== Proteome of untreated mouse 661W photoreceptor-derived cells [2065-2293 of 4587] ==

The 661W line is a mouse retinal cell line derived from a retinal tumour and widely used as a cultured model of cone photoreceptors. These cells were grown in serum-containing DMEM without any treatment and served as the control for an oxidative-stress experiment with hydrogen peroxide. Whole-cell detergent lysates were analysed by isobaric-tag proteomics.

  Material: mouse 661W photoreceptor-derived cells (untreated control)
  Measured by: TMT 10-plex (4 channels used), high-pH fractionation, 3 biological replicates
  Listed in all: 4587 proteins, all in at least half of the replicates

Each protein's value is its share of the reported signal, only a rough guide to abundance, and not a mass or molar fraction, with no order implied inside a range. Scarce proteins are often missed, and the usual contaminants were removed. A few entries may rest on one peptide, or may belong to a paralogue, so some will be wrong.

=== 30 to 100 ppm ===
symbol	description
Aarsd1	Alanyl-tRNA editing protein Aarsd1
Abcb7	Iron-sulfur clusters transporter ABCB7, mitochondrial
Abracl	Costars family protein ABRACL
Acsl5	Long-chain-fatty-acid--CoA ligase 5
Agfg1	Arf-GAP domain and FG repeat-containing protein 1
Agpat4	1-acyl-sn-glycerol-3-phosphate acyltransferase delta
Aimp2	Aminoacyl tRNA synthase complex-interacting multifunctional protein 2
Alg2	Alpha-1,3/1,6-mannosyltransferase ALG2
Alyref	THO complex subunit 4
Amacr	Alpha-methylacyl-CoA racemase
Amdhd2	N-acetylglucosamine-6-phosphate deacetylase
Anapc4	Anaphase-promoting complex subunit 4
Anapc5	Anaphase-promoting complex subunit 5
Ank2	Ankyrin-2
Apbb1ip	Amyloid beta A4 precursor protein-binding family B member 1-interacting protein
App	Amyloid-beta precursor protein
Arhgef7	Rho guanine nucleotide exchange factor 7
Arl6ip5	PRA1 family protein 3
Arl8a	ADP-ribosylation factor-like protein 8A
Armc6	Armadillo repeat-containing protein 6
Ash2l	Set1/Ash2 histone methyltransferase complex subunit ASH2
Atp5f1d	ATP synthase F(1) complex subunit delta, mitochondrial
Atp6v1e1	V-type proton ATPase subunit E 1
Atp6v1h	V-type proton ATPase subunit H
Axl	Tyrosine-protein kinase receptor UFO
Babam2	BRISC and BRCA1-A complex member 2
Bcas3	BCAS3 microtubule associated cell migration factor
Becn1	Beclin-1
Bid	BH3-interacting domain death agonist
Btf3	Transcription factor BTF3
C4b	Complement C4-B
Ca5b	Carbonic anhydrase 5B, mitochondrial
Cand2	Cullin-associated NEDD8-dissociated protein 2
Cbr3	Carbonyl reductase [NADPH] 3
Cdk14	Cyclin-dependent kinase 14
Cercam	Inactive glycosyltransferase 25 family member 3
Cggbp1	CGG triplet repeat-binding protein 1
Chaf1b	Chromatin assembly factor 1 subunit B
Chek2	Serine/threonine-protein kinase Chk2
Ciao1	Probable cytosolic iron-sulfur protein assembly protein CIAO1
Cisd2	CDGSH iron-sulfur domain-containing protein 2
Clptm1	Putative lipid scramblase CLPTM1
Cnot9	CCR4-NOT transcription complex subunit 9
Cog4	Conserved oligomeric Golgi complex subunit 4
Coq9	Ubiquinone biosynthesis protein COQ9, mitochondrial
Cpped1	Serine/threonine-protein phosphatase CPPED1
Creld2	Protein disulfide isomerase Creld2
Csnk2b	Casein kinase II subunit beta
Ctbp2	C-terminal-binding protein 2
Ctc1	CST complex subunit CTC1
Ctnnb1	Catenin beta-1
Cyc1	Cytochrome c1, heme protein, mitochondrial
Dbr1	Lariat debranching enzyme
Ddx3y	ATP-dependent RNA helicase DDX3Y
Degs1	Sphingolipid delta(4)-desaturase DES1
Denr	Density-regulated protein
Dhrs7	Dehydrogenase/reductase SDR family member 7
Dip2b	Disco-interacting protein 2 homolog B
Dr1	Protein Dr1
Dtd1	D-aminoacyl-tRNA deacylase 1
Ecm1	Extracellular matrix protein 1
Eef1e1	Eukaryotic translation elongation factor 1 epsilon-1
Eefsec	Selenocysteine-specific elongation factor
Eif2b4	Translation initiation factor eIF2B subunit delta
Eif6	Eukaryotic translation initiation factor 6
Eloc	Elongin-C
Eml2	Echinoderm microtubule-associated protein-like 2
Eml3	Echinoderm microtubule-associated protein-like 3
Exoc3	Exocyst complex component 3
Exoc7	Exocyst complex component 7
Exoc8	Exocyst complex component 8
Fcsk	L-fucose kinase
Filip1l	Filamin A-interacting protein 1-like
Fkbp15	FK506-binding protein 15
Fntb	Protein farnesyltransferase subunit beta
Fyco1	FYVE and coiled-coil domain-containing protein 1
Glrx5	Glutaredoxin-related protein 5, mitochondrial
Gmppa	Mannose-1-phosphate guanylyltransferase regulatory subunit alpha
Gnai3	Guanine nucleotide-binding protein G(i) subunit alpha-3
Gng12	Guanine nucleotide-binding protein G(I)/G(S)/G(O) subunit gamma-12
Gpx4	Phospholipid hydroperoxide glutathione peroxidase GPX4
Gtf2e2	General transcription factor IIE subunit 2
H1-4	Histone H1.4
H3c1	Histone H3.1
Haus3	HAUS augmin-like complex subunit 3
Hbs1l	HBS1-like protein
Hexim1	Protein HEXIM1
Hnrnpr	Heterogeneous nuclear ribonucleoprotein R
Hs1bp3	HCLS1-binding protein 3
Hsdl2	Hydroxysteroid dehydrogenase-like protein 2
Hspbp1	Hsp70-binding protein 1
Igf2bp1	Insulin-like growth factor 2 mRNA-binding protein 1
Igf2bp3	Insulin-like growth factor 2 mRNA-binding protein 3
Ikbip	Inhibitor of nuclear factor kappa-B kinase-interacting protein
Inppl1	Phosphatidylinositol 3,4,5-trisphosphate 5-phosphatase 2
Ipo13	Importin-13
Kif1b	Kinesin-like protein KIF1B
Klhdc4	Kelch domain-containing protein 4
Klhl22	Kelch-like protein 22
Kpna1	Importin subunit alpha-5
L2hgdh	L-2-hydroxyglutarate dehydrogenase, mitochondrial
Lgmn	Legumain
Lmo7	LIM domain only 7
Lrch3	DISP complex protein LRCH3
Lum	Lumican
Luzp1	Leucine zipper protein 1
Map3k2	Mitogen-activated protein kinase kinase kinase 2
Map3k4	Mitogen-activated protein kinase kinase kinase 4
Mapkap1	Target of rapamycin complex 2 subunit MAPKAP1
Mccc1	Methylcrotonoyl-CoA carboxylase subunit alpha, mitochondrial
Mettl13	eEF1A lysine and N-terminal methyltransferase
Mia2	Melanoma inhibitory activity protein 2
Micu1	Calcium uptake protein 1, mitochondrial
Mogs	Mannosyl-oligosaccharide glucosidase
Mpdz	Multiple PDZ domain protein
Mrps15	Small ribosomal subunit protein uS15m
Mrps26	Small ribosomal subunit protein mS26
Msi2	RNA-binding protein Musashi homolog 2
Mylk	Myosin light chain kinase, smooth muscle
Naa35	N-alpha-acetyltransferase 35, NatC auxiliary subunit
Ndufv1	NADH dehydrogenase [ubiquinone] flavoprotein 1, mitochondrial
Nedd8	Ubiquitin-like protein NEDD8
Nelfb	Negative elongation factor B
Nipsnap3b	Protein NipSnap homolog 3B
Nradd	Death domain-containing membrane protein NRADD
Nras	GTPase NRas
Nrp2	Neuropilin-2
Nudcd3	NudC domain-containing protein 3
Nudt2	Bis(5'-nucleosyl)-tetraphosphatase [asymmetrical]
Nup107	Nuclear pore complex protein Nup107
Nup205	Nucleoporin 205
Nup54	Nuclear pore complex protein Nup54
Nup62	Nuclear pore glycoprotein p62
Os9	Protein OS-9
Osgep	tRNA N6-adenosine threonylcarbamoyltransferase
Pafah1b2	Platelet-activating factor acetylhydrolase IB subunit alpha2
Pak4	Serine/threonine-protein kinase PAK 4
Papss2	Bifunctional 3'-phosphoadenosine 5'-phosphosulfate synthase 2
Pbx1	Pre-B-cell leukemia transcription factor 1
Pcdhgc3	Protocadherin gamma C3
Pdcl3	Phosducin-like protein 3
Pdlim7	PDZ and LIM domain protein 7
Pfdn4	Prefoldin subunit 4
Pgm2l1	Glucose 1,6-bisphosphate synthase
Phldb2	Pleckstrin homology-like domain family B member 2
Pi4ka	Phosphatidylinositol 4-kinase alpha
Pi4kb	Phosphatidylinositol 4-kinase beta
Pih1d1	PIH1 domain-containing protein 1
Pin4	Peptidyl-prolyl cis-trans isomerase NIMA-interacting 4
Pip4k2c	Phosphatidylinositol 5-phosphate 4-kinase type-2 gamma
Pole	DNA polymerase epsilon catalytic subunit A
Polr2b	DNA-directed RNA polymerase II subunit RPB2
Ppp2r1b	Serine/threonine-protein phosphatase 2A 65 kDa regulatory subunit A beta isoform
Ppp4c	Serine/threonine-protein phosphatase 4 catalytic subunit
Prkacb	cAMP-dependent protein kinase catalytic subunit beta
Prrc2a	Protein PRRC2A
Psmd10	26S proteasome non-ATPase regulatory subunit 10
Pter	N-acetyltaurine hydrolase
Ptrhd1	Putative peptidyl-tRNA hydrolase PTRHD1
Pttg1ip	Pituitary tumor-transforming gene 1 protein-interacting protein
Pus7	Pseudouridylate synthase 7 homolog
Pxdn	Peroxidasin homolog
Rab34	Ras-related protein Rab-34
Rap1gds1	Rap1 GTPase-GDP dissociation stimulator 1
Rars2	Probable arginine--tRNA ligase, mitochondrial
Rasa3	Ras GTPase-activating protein 3
Rbm3	RNA-binding protein 3
Rmdn1	Regulator of microtubule dynamics protein 1
Rptor	Regulatory-associated protein of mTOR
Rwdd1	RWD domain-containing protein 1
Saal1	Protein SAAL1
Sbf1	Myotubularin-related protein 5
Sbno1	Protein strawberry notch homolog 1
Selenof	Selenoprotein F
Serpinb9b	R86
Serpinf1	Pigment epithelium-derived factor
Sfpq	Splicing factor, proline- and glutamine-rich
Skic8	Superkiller complex protein 8
Slc25a10	Mitochondrial dicarboxylate carrier
Smad3	Mothers against decapentaplegic homolog 3
Smarcb1	SWI/SNF-related matrix-associated actin-dependent regulator of chromatin subfamily B member 1
Smarcc2	SWI/SNF complex subunit SMARCC2
Snap29	Synaptosomal-associated protein 29
Snap47	Synaptosomal-associated protein 47
Snrpc	U1 small nuclear ribonucleoprotein C
Snu13	NHP2-like protein 1
Sorbs3	Vinexin
Srgap3	SLIT-ROBO Rho GTPase-activating protein 3
Srsf7	Serine/arginine-rich splicing factor 7
Stat6	Signal transducer and transcription activator 6
Svil	Supervillin
Synj2bp	Synaptojanin-2-binding protein
Synrg	Synergin gamma
Tbc1d10b	TBC1 domain family member 10B
Tbc1d4	TBC1 domain family member 4
Tbc1d9b	TBC1 domain family member 9B
Tbcel	Tubulin-specific chaperone cofactor E-like protein
Tes	Testin
Thada	tRNA (32-2'-O)-methyltransferase regulator THADA
Thbs3	Thrombospondin-3
Thumpd1	THUMP domain-containing protein 1
Tm9sf2	Transmembrane 9 superfamily member 2
Tm9sf4	Transmembrane 9 superfamily member 4
Tmem214	Transmembrane protein 214
Tmem43	Transmembrane protein 43
Tmx3	Protein disulfide-isomerase TMX3
Tmx4	Thioredoxin-related transmembrane protein 4
Tom1	Target of Myb1 membrane trafficking protein
Tor1aip1	Torsin-1A-interacting protein 1
Tpp1	Tripeptidyl-peptidase 1
Trappc4	Trafficking protein particle complex subunit 4
Tst	Thiosulfate sulfurtransferase
Ttk	Dual specificity protein kinase TTK
Ubl4a	Ubiquitin-like protein 4A
Ubxn7	UBX domain-containing protein 7
Uck2	Uridine-cytidine kinase 2
Ufm1	Ubiquitin-fold modifier 1
Uqcrc1	Cytochrome b-c1 complex subunit 1, mitochondrial
Vamp3	Vesicle-associated membrane protein 3
Vnn3	Vascular non-inflammatory molecule 3
Vps18	Vacuolar protein sorting-associated protein 18 homolog
Vps26c	Vacuolar protein sorting-associated protein 26C
Washc2	WASH complex subunit 2
Wdr11	WD repeat-containing protein 11
Wipi2	WD repeat domain phosphoinositide-interacting protein 2
Xrn2	5'-3' exoribonuclease 2
Zc3hav1	Zinc finger CCCH-type antiviral protein 1
Zfyve1	Zinc finger FYVE domain-containing protein 1
Znf622	Cytoplasmic 60S subunit biogenesis factor ZNF622